**Chlorocebus sabaeus HAUS8 (HAUS augmin like complex subunit 8) [A0A0D9R042]**

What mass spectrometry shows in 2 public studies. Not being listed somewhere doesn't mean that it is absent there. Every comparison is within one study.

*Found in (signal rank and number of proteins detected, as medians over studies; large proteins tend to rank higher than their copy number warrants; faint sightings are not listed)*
COS-7 cells | rank 3800 of 7900 (1 study)
Vero E6 cells | rank 3700 of 6100 (1 study)
Vero E6 cells (Chlorocebus sabaeus with Severe acute respiratory syndrome coronavirus 2) | rank 3700 of 6100 (1 study)